== Proteome of mouse C57BL/6J bone marrow-derived macrophages (1 to 389 of 5057) ==

Bone marrow cells from wild-type C57BL/6J mice were differentiated into macrophages in culture, using medium conditioned by L929 fibroblasts as a source of the growth factor M-CSF. Whole-cell lysates were analysed by label-free data-independent acquisition mass spectrometry. These primary cells serve as the reference against which immortalised macrophage lines are commonly judged.

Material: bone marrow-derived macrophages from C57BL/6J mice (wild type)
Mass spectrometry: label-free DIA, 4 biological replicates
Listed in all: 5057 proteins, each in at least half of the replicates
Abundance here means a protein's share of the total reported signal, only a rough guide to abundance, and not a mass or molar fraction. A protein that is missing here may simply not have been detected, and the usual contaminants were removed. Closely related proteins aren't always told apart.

1. H2bc14/H2bc1/H2bc3/… Histone H2B type 1-M [P10854] — 29%
2. Actb Actin, cytoplasmic 1 [P60710] — 4.4%
3. H3-5/H3c1/H3c2/… Histone H3.3C [P02301] — 4%
4. H4c1 Histone H4 [P62806] — 2.8%
5. Gapdh Glyceraldehyde-3-phosphate dehydrogenase [P16858] — 1.6%
6. Prdx1 Peroxiredoxin-1 [P35700] — 1.6%
7. Vim Vimentin [P20152] — 1.3%
8. Rps27a/Uba52 Ubiquitin-ribosomal protein eS31 fusion protein [P62983] — 1.1%
9. Eef1a1/Eef1a2 Elongation factor 1-alpha 1 [P10126] — 0.97%
10. Lyz2 Lysozyme C-2 [P08905] — 0.78%
11. Ppia Peptidyl-prolyl cis-trans isomerase A [P17742] — 0.72%
12. Lgals3 Galectin-3 [P16110] — 0.48%
13. Pfn1 Profilin-1 [P62962] — 0.46%
14. Ctsd Cathepsin D [P18242] — 0.46%
15. Cd68 Macrosialin [P31996] — 0.45%
16. Hspa5 Endoplasmic reticulum chaperone BiP [P20029] — 0.43%
17. Ctsb Cathepsin B [P10605] — 0.39%
18. Hspa8 Heat shock cognate 71 kDa protein [P63017] — 0.38%
19. Capg Macrophage-capping protein [P24452] — 0.38%
20. Pkm Pyruvate kinase PKM [P52480] — 0.36%
21. S100a4 Protein S100-A4 [P07091] — 0.35%
22. Aldoa Fructose-bisphosphate aldolase A [P05064] — 0.34%
23. Lcp1 Plastin-2 [Q61233] — 0.31%
24. Taldo1 Transaldolase [Q93092] — 0.31%
25. Eno1 Alpha-enolase [P17182] — 0.3%
26. Cotl1 Coactosin-like protein [Q9CQI6] — 0.28%
27. Pdia3 Protein disulfide-isomerase A3 [P27773] — 0.28%
28. H1-5 Histone H1.5 [P43276] — 0.28%
29. Npm1 Nucleophosmin [Q61937] — 0.27%
30. Hsp90ab1 Heat shock protein HSP 90-beta [P11499] — 0.26%
31. Lgals1 Galectin-1 [P16045] — 0.25%
32. Tkt Transketolase [P40142] — 0.25%
33. Anxa1 Annexin A1 [P10107] — 0.24%
34. Pgam2/Pgam1 Phosphoglycerate mutase 2 [O70250] — 0.23%
35. Calr Calreticulin [P14211] — 0.22%
36. Hnrnpa2b1 Heterogeneous nuclear ribonucleoproteins A2/B1 [O88569] — 0.22%
37. Anxa5 Annexin A5 [P48036] — 0.22%
38. Tubb4b/Tubb5/Tubb2a/… Tubulin beta-4B chain [P68372] — 0.21%
39. Ftl1 Ferritin light chain 1 [P29391] — 0.21%
40. Msn Moesin [P26041] — 0.21%
41. Pgam1 Phosphoglycerate mutase 1 [Q9DBJ1] — 0.2%
42. H2az1/H2az2 Histone H2A.Z [P0C0S6] — 0.19%
43. Tuba1c Tubulin alpha-1C chain [P68373] — 0.19%
44. Cat Catalase [P24270] — 0.18%
45. Tpm3 Tropomyosin alpha-3 chain [P21107] — 0.18%
46. Hspa2/Hspa8 Heat shock-related 70 kDa protein 2 [P17156] — 0.18%
47. Rps25 Small ribosomal subunit protein eS25 [P62852] — 0.17%
48. Ptma Prothymosin alpha [P26350] — 0.17%
49. Rpl18 Large ribosomal subunit protein eL18 [P35980] — 0.17%
50. Rps28 Small ribosomal subunit protein eS28 [P62858] — 0.17%
51. Tuba4a/Tuba1c Tubulin alpha-4A chain [P68368] — 0.17%
52. Atp5f1a ATP synthase F(1) complex subunit alpha, mitochondrial [Q03265] — 0.17%
53. Gsn Gelsolin [P13020] — 0.17%
54. Anxa2 Annexin A2 [P07356] — 0.17%
55. Cfl1 Cofilin-1 [P18760] — 0.17%
56. Rpl29 Large ribosomal subunit protein eL29 [P47915] — 0.16%
57. Hsp90b1 Endoplasmin [P08113] — 0.16%
58. Aldh2 Aldehyde dehydrogenase, mitochondrial [P47738] — 0.16%
59. Ctss Cathepsin S [O70370] — 0.15%
60. Vat1 Synaptic vesicle membrane protein VAT-1 homolog [Q62465] — 0.15%
61. Atp5f1b ATP synthase F(1) complex catalytic subunit beta, mitochondrial [P56480] — 0.15%
62. Gpnmb Transmembrane glycoprotein NMB [Q99P91] — 0.15%
63. C4b Complement C4-B [P01029] — 0.15%
64. Arpc4 Actin-related protein 2/3 complex subunit 4 [P59999] — 0.15%
65. Cndp2 Cytosolic non-specific dipeptidase [Q9D1A2] — 0.15%
66. Rps18 Small ribosomal subunit protein uS13 [P62270] — 0.15%
67. Eef2 Elongation factor 2 [P58252] — 0.15%
68. P4hb Protein disulfide-isomerase [P09103] — 0.15%
69. Rpl22 Large ribosomal subunit protein eL22 [P67984] — 0.15%
70. Pgd 6-phosphogluconate dehydrogenase, decarboxylating [Q9DCD0] — 0.14%
71. Clta Clathrin light chain A [O08585] — 0.14%
72. Rpl6 Large ribosomal subunit protein eL6 [P47911] — 0.14%
73. Ckb Creatine kinase B-type [Q04447] — 0.14%
74. Tubb5 Tubulin beta-5 chain [P99024] — 0.14%
75. H1-2 Histone H1.2 [P15864] — 0.14%
76. Akr1a1 Aldo-keto reductase family 1 member A1 [Q9JII6] — 0.14%
77. Eif5a Eukaryotic translation initiation factor 5A-1 [P63242] — 0.14%
78. Pgk2/Pgk1 Phosphoglycerate kinase 2 [P09041] — 0.13%
79. Anxa4 Annexin A4 [P97429] — 0.13%
80. Rps4x Small ribosomal subunit protein eS4 [P62702] — 0.13%
81. Arpc3 Actin-related protein 2/3 complex subunit 3 [Q9JM76] — 0.13%
82. Rpl13 Large ribosomal subunit protein eL13 [P47963] — 0.13%
83. Rpl27a Large ribosomal subunit protein uL15 [P14115] — 0.13%
84. Arpc5 Actin-related protein 2/3 complex subunit 5 [Q9CPW4] — 0.13%
85. Tubb1/Tubb4b/Tubb5/… Tubulin beta-1 chain [A2AQ07] — 0.13%
86. Coro1a Coronin-1A [O89053] — 0.12%
87. Lamp1 Lysosome-associated membrane glycoprotein 1 [P11438] — 0.12%
88. Pgk1 Phosphoglycerate kinase 1 [P09411] — 0.12%
89. Tpi1 Triosephosphate isomerase [P17751] — 0.12%
90. Clic1 Chloride intracellular channel protein 1 [Q9Z1Q5] — 0.12%
91. Hspe1 10 kDa heat shock protein, mitochondrial [Q64433] — 0.12%
92. S100a6 Protein S100-A6 [P14069] — 0.12%
93. Rpl31 Large ribosomal subunit protein eL31 [P62900] — 0.12%
94. Cstb Cystatin-B [Q62426] — 0.12%
95. Rpl38 Large ribosomal subunit protein eL38 [Q9JJI8] — 0.11%
96. Ywhag 14-3-3 protein gamma [P61982] — 0.11%
97. Tagln2 Transgelin-2 [Q9WVA4] — 0.11%
98. Ldha L-lactate dehydrogenase A chain [P06151] — 0.11%
99. Rbm3 RNA-binding protein 3 [O89086] — 0.11%
100. Rps19 Small ribosomal subunit protein eS19 [Q9CZX8] — 0.11%
101. Rpl8 Large ribosomal subunit protein uL2 [P62918] — 0.11%
102. Rps6 Small ribosomal subunit protein eS6 [P62754] — 0.11%
103. Rpl35a Large ribosomal subunit protein eL33 [O55142] — 0.11%
104. H1-1 Histone H1.1 [P43275] — 0.11%
105. Sod1 Superoxide dismutase [Cu-Zn] [P08228] — 0.11%
106. Rpl14 Large ribosomal subunit protein eL14 [Q9CR57] — 0.11%
107. Ctsz Cathepsin Z [Q9WUU7] — 0.11%
108. Ywhaz 14-3-3 protein zeta/delta [P63101] — 0.1%
109. Flna Filamin-A [Q8BTM8] — 0.099%
110. Rps2 Small ribosomal subunit protein uS5 [P25444] — 0.099%
111. Efhd2 EF-hand domain-containing protein D2 [Q9D8Y0] — 0.099%
112. Arhgdia Rho GDP-dissociation inhibitor 1 [Q99PT1] — 0.097%
113. Rps9 Small ribosomal subunit protein uS4 [Q6ZWN5] — 0.097%
114. Lmna Prelamin-A/C [P48678] — 0.097%
115. Fabp5 Fatty acid-binding protein 5 [Q05816] — 0.097%
116. Cox5a Cytochrome c oxidase subunit 5A, mitochondrial [P12787] — 0.097%
117. Rac3/Rac1/Rac2 Ras-related C3 botulinum toxin substrate 3 [P60764] — 0.097%
118. Atox1 Copper transport protein ATOX1 [O08997] — 0.096%
119. Mpeg1 Macrophage-expressed gene 1 protein [A1L314] — 0.096%
120. Myl6 Myosin light polypeptide 6 [Q60605] — 0.095%
121. Rps7 Small ribosomal subunit protein eS7 [P62082] — 0.095%
122. Gstm1 Glutathione S-transferase Mu 1 [P10649] — 0.094%
123. Anpep Aminopeptidase N [P97449] — 0.093%
124. Crip1 Cysteine-rich protein 1 [P63254] — 0.093%
125. Rab7a Ras-related protein Rab-7a [P51150] — 0.093%
126. Ctsa Lysosomal protective protein [P16675] — 0.093%
127. Rps3a Small ribosomal subunit protein eS1 [P97351] — 0.093%
128. Cltc Clathrin heavy chain 1 [Q68FD5] — 0.092%
129. Lasp1 LIM and SH3 domain protein 1 [Q61792] — 0.092%
130. Alox5ap Arachidonate 5-lipoxygenase-activating protein [P30355] — 0.092%
131. Rpsa Small ribosomal subunit protein uS2 [P14206] — 0.091%
132. Rpl23 Large ribosomal subunit protein uL14 [P62830] — 0.089%
133. Sh3bgrl3 SH3 domain-binding glutamic acid-rich-like protein 3 [Q91VW3] — 0.089%
134. Blvrb Flavin reductase (NADPH) [Q923D2] — 0.088%
135. Hnrnpu Heterogeneous nuclear ribonucleoprotein U [Q8VEK3] — 0.088%
136. Rpl15 Large ribosomal subunit protein eL15 [Q9CZM2] — 0.088%
137. Calm1/Calm2/Calm3 Calmodulin-1 [P0DP26] — 0.088%
138. Pdia6 Protein disulfide-isomerase A6 [Q922R8] — 0.087%
139. Rps29 Small ribosomal subunit protein uS14 [P62274] — 0.087%
140. Rplp2 Large ribosomal subunit protein P2 [P99027] — 0.086%
141. Rpl19 Large ribosomal subunit protein eL19 [P84099] — 0.086%
142. Rps26 Small ribosomal subunit protein eS26 [P62855] — 0.086%
143. Myh9 Myosin-9 [Q8VDD5] — 0.086%
144. Rpl7a Large ribosomal subunit protein eL8 [P12970] — 0.086%
145. Rpl12 Large ribosomal subunit protein uL11 [P35979] — 0.085%
146. Srsf2 Serine/arginine-rich splicing factor 2 [Q62093] — 0.085%
147. Slc25a5 ADP/ATP translocase 2 [P51881] — 0.084%
148. Rpl10a Large ribosomal subunit protein uL1 [P53026] — 0.084%
149. Trap1 Heat shock protein 75 kDa, mitochondrial [Q9CQN1] — 0.083%
150. Hnrnpk Heterogeneous nuclear ribonucleoprotein K [P61979] — 0.083%
151. Atp6v1b2 V-type proton ATPase subunit B, brain isoform [P62814] — 0.083%
152. Rpl7 Large ribosomal subunit protein uL30 [P14148] — 0.083%
153. Erp29 Endoplasmic reticulum resident protein 29 [P57759] — 0.082%
154. Basp1 Brain acid soluble protein 1 [Q91XV3] — 0.081%
155. Rpl28 Large ribosomal subunit protein eL28 [P41105] — 0.081%
156. Cap1 Adenylyl cyclase-associated protein 1 [P40124] — 0.081%
157. Creg1 Protein CREG1 [O88668] — 0.08%
158. Rps16 Small ribosomal subunit protein uS9 [P14131] — 0.08%
159. Rps13 Small ribosomal subunit protein uS15 [P62301] — 0.079%
160. Ncl Nucleolin [P09405] — 0.078%
161. Vcp Transitional endoplasmic reticulum ATPase [Q01853] — 0.078%
162. Rab5c Ras-related protein Rab-5C [P35278] — 0.078%
163. Tln1 Talin-1 [P26039] — 0.077%
164. Rpl26 Large ribosomal subunit protein uL24 [P61255] — 0.077%
165. Myl12b Myosin regulatory light chain 12B [Q3THE2] — 0.076%
166. Rps8 Small ribosomal subunit protein eS8 [P62242] — 0.076%
167. Rps11 Small ribosomal subunit protein uS17 [P62281] — 0.076%
168. Ywhae 14-3-3 protein epsilon [P62259] — 0.076%
169. Ybx1 Y-box-binding protein 1 [P62960] — 0.076%
170. Fth1 Ferritin heavy chain [P09528] — 0.075%
171. Rps14 Small ribosomal subunit protein uS11 [P62264] — 0.075%
172. Cs Citrate synthase, mitochondrial [Q9CZU6] — 0.074%
173. Serbp1 SERPINE1 mRNA-binding protein 1 [Q9CY58] — 0.074%
174. Macroh2a1 Core histone macro-H2A.1 [Q9QZQ8] — 0.073%
175. Rap1a/Rap1b Ras-related protein Rap-1A [P62835] — 0.073%
176. Rnh1 Ribonuclease inhibitor [Q91VI7] — 0.073%
177. Rpl21 Large ribosomal subunit protein eL21 [O09167] — 0.072%
178. Vdac2 Non-selective voltage-gated ion channel VDAC2 [Q60930] — 0.071%
179. Gdi2 Rab GDP dissociation inhibitor beta [Q61598] — 0.071%
180. H2ax Histone H2AX [P27661] — 0.07%
181. Hspa9 Stress-70 protein, mitochondrial [P38647] — 0.07%
182. Ran GTP-binding nuclear protein Ran [P62827] — 0.07%
183. Rpl34 Large ribosomal subunit protein eL34 [Q9D1R9] — 0.07%
184. Rps3 Small ribosomal subunit protein uS3 [P62908] — 0.069%
185. Tpm1 Tropomyosin alpha-1 chain [P58771] — 0.069%
186. Rab33b Ras-related protein Rab-33B [O35963] — 0.069%
187. Hcls1 Hematopoietic lineage cell-specific protein [P49710] — 0.068%
188. Mdh2 Malate dehydrogenase, mitochondrial [P08249] — 0.068%
189. Hint1 Adenosine 5'-monophosphoramidase HINT1 [P70349] — 0.067%
190. Itgb2 Integrin beta-2 [P11835] — 0.067%
191. Rpl27 Large ribosomal subunit protein eL27 [P61358] — 0.066%
192. Dpysl2 Dihydropyrimidinase-related protein 2 [O08553] — 0.066%
193. Rps23 Small ribosomal subunit protein uS12 [P62267] — 0.066%
194. Mug1 Murinoglobulin-1 [P28665] — 0.066%
195. Esd S-formylglutathione hydrolase [Q9R0P3] — 0.066%
196. Mif Macrophage migration inhibitory factor [P34884] — 0.066%
197. Atp6v1e1 V-type proton ATPase subunit E 1 [P50518] — 0.065%
198. Rpl17 Large ribosomal subunit protein uL22 [Q9CPR4] — 0.065%
199. Arl8b ADP-ribosylation factor-like protein 8B [Q9CQW2] — 0.065%
200. Rpl11 Large ribosomal subunit protein uL5 [Q9CXW4] — 0.065%
201. Hnrnpa1 Heterogeneous nuclear ribonucleoprotein A1 [P49312] — 0.064%
202. Hnrnpab Heterogeneous nuclear ribonucleoprotein A/B [Q99020] — 0.063%
203. Eif4a2/Eif4a1 Eukaryotic initiation factor 4A-II [P10630] — 0.063%
204. Rpl30 Large ribosomal subunit protein eL30 [P62889] — 0.063%
205. Atp5mf ATP synthase F(0) complex subunit f, mitochondrial [P56135] — 0.063%
206. H2ac4/H2ac6/H2ac7/… Histone H2A type 1-B [C0HKE1] — 0.062%
207. Cdc42 Cell division control protein 42 homolog [P60766] — 0.062%
208. Fau Ubiquitin-like FUBI-ribosomal protein eS30 fusion protein [P62862] — 0.062%
209. Hmgb2 High mobility group protein B2 [P30681] — 0.061%
210. Slc25a4/Slc25a5 ADP/ATP translocase 1 [P48962] — 0.061%
211. Stmn1 Stathmin [P54227] — 0.061%
212. Tpp1 Tripeptidyl-peptidase 1 [O89023] — 0.061%
213. Srsf3 Serine/arginine-rich splicing factor 3 [P84104] — 0.061%
214. Rpl4 Large ribosomal subunit protein uL4 [Q9D8E6] — 0.06%
215. Rps21 Small ribosomal subunit protein eS21 [Q9CQR2] — 0.06%
216. Atp6v1a V-type proton ATPase catalytic subunit A [P50516] — 0.06%
217. Nme2 Nucleoside diphosphate kinase B [Q01768] — 0.06%
218. Ppib Peptidyl-prolyl cis-trans isomerase B [P24369] — 0.059%
219. Slc3a2 Amino acid transporter heavy chain SLC3A2 [P10852] — 0.059%
220. Lsp1 Lymphocyte-specific protein 1 [P19973] — 0.058%
221. Rpl36 Large ribosomal subunit protein eL36 [P47964] — 0.058%
222. Rhoa Transforming protein RhoA [Q9QUI0] — 0.057%
223. Hmgb1 High mobility group protein B1 [P63158] — 0.057%
224. Stom Stomatin [P54116] — 0.057%
225. Rhoc/Rhoa Rho-related GTP-binding protein RhoC [Q62159] — 0.056%
226. Ywhah 14-3-3 protein eta [P68510] — 0.056%
227. Serpinb6 Serpin B6 [Q60854] — 0.056%
228. Cox4i1 Cytochrome c oxidase subunit 4 isoform 1, mitochondrial [P19783] — 0.055%
229. Tbc1d8b TBC1 domain family member 8B [A3KGB4] — 0.055%
230. Mtco2 Cytochrome c oxidase subunit 2 [P00405] — 0.055%
231. Iqgap1 Ras GTPase-activating-like protein IQGAP1 [Q9JKF1] — 0.055%
232. H1-0 Histone H1.0 [P10922] — 0.054%
233. Gpi Glucose-6-phosphate isomerase [P06745] — 0.054%
234. Hnrnpc Heterogeneous nuclear ribonucleoproteins C1/C2 [Q9Z204] — 0.054%
235. Rpl24 Large ribosomal subunit protein eL24 [Q8BP67] — 0.053%
236. Slc25a3 Solute carrier family 25 member 3 [Q8VEM8] — 0.053%
237. Rpl9 Large ribosomal subunit protein uL6 [P51410] — 0.053%
238. Hspd1 60 kDa heat shock protein, mitochondrial [P63038] — 0.052%
239. Myl1 Myosin light chain 1/3, skeletal muscle isoform [P05977] — 0.052%
240. Plec Plectin [Q9QXS1] — 0.052%
241. Psma1 Proteasome subunit alpha type-1 [Q9R1P4] — 0.052%
242. Snx3 Sorting nexin-3 [O70492] — 0.052%
243. Chmp4b Charged multivesicular body protein 4b [Q9D8B3] — 0.052%
244. Rpl35 Large ribosomal subunit protein uL29 [Q6ZWV7] — 0.052%
245. Hnrnpd Heterogeneous nuclear ribonucleoprotein D0 [Q60668] — 0.051%
246. Hexa Beta-hexosaminidase subunit alpha [P29416] — 0.051%
247. Fkbp1a Peptidyl-prolyl cis-trans isomerase FKBP1A [P26883] — 0.051%
248. Actr2 Actin-related protein 2 [P61161] — 0.051%
249. Ywhab 14-3-3 protein beta/alpha [Q9CQV8] — 0.051%
250. Snx2 Sorting nexin-2 [Q9CWK8] — 0.051%
251. Psap Prosaposin [Q61207] — 0.05%
252. Hnrnpm Heterogeneous nuclear ribonucleoprotein M [Q9D0E1] — 0.05%
253. Cox6b1 Cytochrome c oxidase subunit 6B1 [P56391] — 0.05%
254. Cd44 CD44 antigen [P15379] — 0.05%
255. Wdr1 WD repeat-containing protein 1 [O88342] — 0.05%
256. C5ar1 C5a anaphylatoxin chemotactic receptor 1 [P30993] — 0.049%
257. Lrrc59 Leucine-rich repeat-containing protein 59 [Q922Q8] — 0.049%
258. Pcna Proliferating cell nuclear antigen [P17918] — 0.049%
259. Stmn2 Stathmin-2 [P55821] — 0.049%, detected in 3 of 4
260. Rps5 Small ribosomal subunit protein uS7 [P97461] — 0.049%
261. Ehd4 EH domain-containing protein 4 [Q9EQP2] — 0.048%
262. Sgpl1 Sphingosine-1-phosphate lyase 1 [Q8R0X7] — 0.048%
263. Arl8a/Arl8b ADP-ribosylation factor-like protein 8A [Q8VEH3] — 0.048%
264. Atp6v1g1 V-type proton ATPase subunit G 1 [Q9CR51] — 0.047%
265. Rps12 Small ribosomal subunit protein eS12 [P63323] — 0.047%
266. Rac1 Ras-related C3 botulinum toxin substrate 1 [P63001] — 0.047%
267. Prdx5 Peroxiredoxin-5, mitochondrial [P99029] — 0.047%
268. Rpl39 Large ribosomal subunit protein eL39 [P62892] — 0.047%
269. Actr3 Actin-related protein 3 [Q99JY9] — 0.047%
270. Hyou1 Hypoxia up-regulated protein 1 [Q9JKR6] — 0.047%
271. Atp5if1 ATPase inhibitor, mitochondrial [O35143] — 0.047%
272. Arpc1b Actin-related protein 2/3 complex subunit 1B [Q9WV32] — 0.047%
273. Set Protein SET [Q9EQU5] — 0.046%
274. Rac2 Ras-related C3 botulinum toxin substrate 2 [Q05144] — 0.046%
275. Glud1 Glutamate dehydrogenase 1, mitochondrial [P26443] — 0.046%
276. Aldh9a1 4-trimethylaminobutyraldehyde dehydrogenase [Q9JLJ2] — 0.046%
277. Rpl3 Large ribosomal subunit protein uL3 [P27659] — 0.046%
278. Sumo2/Sumo3 Small ubiquitin-related modifier 2 [P61957] — 0.045%
279. Eef1d Elongation factor 1-delta [P57776] — 0.045%
280. Sh3bgrl Adapter Sh3bgrl [Q9JJU8] — 0.045%
281. Lmnb1 Lamin-B1 [P14733] — 0.045%
282. Capzb F-actin-capping protein subunit beta [P47757] — 0.044%
283. Rrbp1 Ribosome-binding protein 1 [Q99PL5] — 0.043%
284. Rps10 Small ribosomal subunit protein eS10 [P63325] — 0.043%
285. Oxct1 Succinyl-CoA:3-ketoacid coenzyme A transferase 1, mitochondrial [Q9D0K2] — 0.043%
286. Ptbp1 Polypyrimidine tract-binding protein 1 [P17225] — 0.043%
287. Hsp90aa1 Heat shock protein HSP 90-alpha [P07901] — 0.043%
288. Atp5mg ATP synthase F(0) complex subunit g, mitochondrial [Q9CPQ8] — 0.043%
289. Nme1 Nucleoside diphosphate kinase A [P15532] — 0.043%
290. Got2 Aspartate aminotransferase, mitochondrial [P05202] — 0.043%
291. Atp5me ATP synthase F(0) complex subunit e, mitochondrial [Q06185] — 0.043%
292. Pa2g4 Proliferation-associated protein 2G4 [P50580] — 0.042%
293. Pld3 5'-3' exonuclease PLD3 [O35405] — 0.042%
294. H1-4 Histone H1.4 [P43274] — 0.042%
295. Rpl13a Large ribosomal subunit protein uL13 [P19253] — 0.042%
296. Ostf1 Osteoclast-stimulating factor 1 [Q62422] — 0.042%
297. Rpl18a Large ribosomal subunit protein eL20 [P62717] — 0.042%
298. Rpl5 Large ribosomal subunit protein uL18 [P47962] — 0.042%
299. Dbi Acyl-CoA-binding protein [P31786] — 0.042%
300. Mdh1 Malate dehydrogenase, cytoplasmic [P14152] — 0.041%
301. Atp5f1d ATP synthase F(1) complex subunit delta, mitochondrial [Q9D3D9] — 0.041%
302. Esyt1 Extended synaptotagmin-1 [Q3U7R1] — 0.041%
303. Rps27l Small ribosomal subunit protein eS27-like [Q6ZWY3] — 0.041%
304. Por NADPH--cytochrome P450 reductase [P37040] — 0.041%
305. Gnai1/Gnai2/Gnai3 Guanine nucleotide-binding protein G(i) subunit alpha-1 [B2RSH2] — 0.041%
306. Hnrnpa3 Heterogeneous nuclear ribonucleoprotein A3 [Q8BG05] — 0.041%
307. S100a10 Protein S100-A10 [P08207] — 0.041%
308. Pcbp3/Pcbp1/Pcbp2 Poly(rC)-binding protein 3 [P57722] — 0.04%
309. Ddost Dolichyl-diphosphooligosaccharide--protein glycosyltransferase 48 kDa subunit [O54734] — 0.04%
310. Cox6c Cytochrome c oxidase subunit 6C [Q9CPQ1] — 0.04%
311. Rpl10 Large ribosomal subunit protein uL16 [Q6ZWV3] — 0.04%
312. Pabpc1 Polyadenylate-binding protein 1 [P29341] — 0.04%
313. Dab2 Disabled homolog 2 [P98078] — 0.04%
314. Uap1l1 UDP-N-acetylhexosamine pyrophosphorylase-like protein 1 [Q3TW96] — 0.04%
315. Cycs Cytochrome c, somatic [P62897] — 0.039%
316. Anxa3 Annexin A3 [O35639] — 0.039%
317. Npc2 NPC intracellular cholesterol transporter 2 [Q9Z0J0] — 0.039%
318. G6pdx Glucose-6-phosphate 1-dehydrogenase X [Q00612] — 0.038%
319. Gsto1 Glutathione S-transferase omega-1 [O09131] — 0.038%
320. Rbmxl1/Rbmx RNA binding motif protein, X-linked-like-1 [Q91VM5] — 0.038%
321. Capza2 F-actin-capping protein subunit alpha-2 [P47754] — 0.038%
322. Itgam Integrin alpha-M [P05555] — 0.038%
323. Vwa5a von Willebrand factor A domain-containing protein 5A [Q99KC8] — 0.038%
324. Pgrmc1 Membrane-associated progesterone receptor component 1 [O55022] — 0.037%
325. S100a11 Protein S100-A11 [P50543] — 0.037%
326. H2-L/H2-D1 H-2 class I histocompatibility antigen, L-D alpha chain [P01897] — 0.037%
327. Eef1g Elongation factor 1-gamma [Q9D8N0] — 0.037%
328. Hmox1 Heme oxygenase 1 [P14901] — 0.037%
329. Pdxk Pyridoxal kinase [Q8K183] — 0.037%
330. Srsf1 Serine/arginine-rich splicing factor 1 [Q6PDM2] — 0.037%
331. Lamp2 Lysosome-associated membrane glycoprotein 2 [P17047] — 0.037%
332. Rpn1 Dolichyl-diphosphooligosaccharide--protein glycosyltransferase subunit 1 [Q91YQ5] — 0.037%
333. Tecr Very-long-chain enoyl-CoA reductase [Q9CY27] — 0.037%
334. Hexb Beta-hexosaminidase subunit beta [P20060] — 0.036%
335. Ppp2r1a Serine/threonine-protein phosphatase 2A 65 kDa regulatory subunit A alpha isoform [Q76MZ3] — 0.036%
336. Cyb5a Cytochrome b5 [P56395] — 0.036%
337. Gns N-acetylglucosamine-6-sulfatase [Q8BFR4] — 0.036%
338. Gusb Beta-glucuronidase [P12265] — 0.036%
339. Tpm4 Tropomyosin alpha-4 chain [Q6IRU2] — 0.035%
340. Sec61b Protein transport protein Sec61 subunit beta [Q9CQS8] — 0.035%
341. Rab11b/Rab11a Ras-related protein Rab-11B [P46638] — 0.035%
342. Rps27 Small ribosomal subunit protein eS27 [Q6ZWU9] — 0.035%
343. Ube2n Ubiquitin-conjugating enzyme E2 N [P61089] — 0.035%
344. Pcbp1 Poly(rC)-binding protein 1 [P60335] — 0.035%
345. Cox5b Cytochrome c oxidase subunit 5B, mitochondrial [P19536] — 0.035%
346. Ganab Neutral alpha-glucosidase AB [Q8BHN3] — 0.034%
347. Rab32 Ras-related protein Rab-32 [Q9CZE3] — 0.034%
348. Ube2l3 Ubiquitin-conjugating enzyme E2 L3 [P68037] — 0.034%
349. S100a13 Protein S100-A13 [P97352] — 0.034%
350. Rps17 Small ribosomal subunit protein eS17 [P63276] — 0.033%
351. Rab14 Ras-related protein Rab-14 [Q91V41] — 0.033%
352. Rab1b Ras-related protein Rab-1B [Q9D1G1] — 0.033%
353. Pebp1 Phosphatidylethanolamine-binding protein 1 [P70296] — 0.033%
354. Aco2 Aconitate hydratase, mitochondrial [Q99KI0] — 0.033%
355. Cmpk1 UMP-CMP kinase [Q9DBP5] — 0.033%
356. Gclm Glutamate--cysteine ligase regulatory subunit [O09172] — 0.033%
357. Ifitm3 Interferon-induced transmembrane protein 3 [Q9CQW9] — 0.033%
358. Cd36 Platelet glycoprotein 4 [Q08857] — 0.033%
359. Rab8b Ras-related protein Rab-8B [P61028] — 0.032%
360. Lgals3bp Galectin-3-binding protein [Q07797] — 0.032%
361. Eef1b Elongation factor 1-beta [O70251] — 0.032%
362. Prdx2 Peroxiredoxin-2 [Q61171] — 0.032%
363. Psma2 Proteasome subunit alpha type-2 [P49722] — 0.032%
364. Stip1 Stress-induced-phosphoprotein 1 [Q60864] — 0.032%
365. Pycard Apoptosis-associated speck-like protein containing a CARD [Q9EPB4] — 0.032%
366. Eif4a1 Eukaryotic initiation factor 4A-I [P60843] — 0.032%
367. Gm2a Ganglioside GM2 activator [Q60648] — 0.031%
368. Atp5pd ATP synthase peripheral stalk subunit d, mitochondrial [Q9DCX2] — 0.031%
369. Rpl32 Large ribosomal subunit protein eL32 [P62911] — 0.031%
370. Hk3 Hexokinase-3 [Q3TRM8] — 0.031%
371. Rpl23a Large ribosomal subunit protein uL23 [P62751] — 0.031%
372. Rps15 Small ribosomal subunit protein uS19 [P62843] — 0.031%
373. Canx Calnexin [P35564] — 0.031%
374. Park7 Parkinson disease protein 7 homolog [Q99LX0] — 0.031%
375. Hnrnpf Heterogeneous nuclear ribonucleoprotein F [Q9Z2X1] — 0.031%
376. Sfpq Splicing factor, proline- and glutamine-rich [Q8VIJ6] — 0.03%
377. Stab1 Stabilin-1 [Q8R4Y4] — 0.03%
378. Hp1bp3 Heterochromatin protein 1-binding protein 3 [Q3TEA8] — 0.03%
379. St13 Hsc70-interacting protein [Q99L47] — 0.03%
380. Tmed9 Transmembrane emp24 domain-containing protein 9 [Q99KF1] — 0.03%
381. Tpt1 Translationally-controlled tumor protein [P63028] — 0.03%
382. Psme1 Proteasome activator complex subunit 1 [P97371] — 0.03%
383. Hnrnpl Heterogeneous nuclear ribonucleoprotein L [Q8R081] — 0.03%
384. Coro1c Coronin-1C [Q9WUM4] — 0.029%
385. Prdx6 Peroxiredoxin-6 [O08709] — 0.029%
386. Atp6v0d1 V-type proton ATPase subunit d 1 [P51863] — 0.029%
387. Shmt2 Serine hydroxymethyltransferase, mitochondrial [Q9CZN7] — 0.029%
388. Plekho2 Pleckstrin homology domain-containing family O member 2 [Q8K124] — 0.029%
389. Snd1 Staphylococcal nuclease domain-containing protein 1 [Q78PY7] — 0.029%

Beside histones, actin and glycolytic enzymes, lysosomal and macrophage proteins rank high, including lysozyme C-2, macrosialin (CD68), galectin-3 and cathepsins B and D. Histone H2B stands out as by far the largest signal, which partly reflects how shared histone peptides are grouped.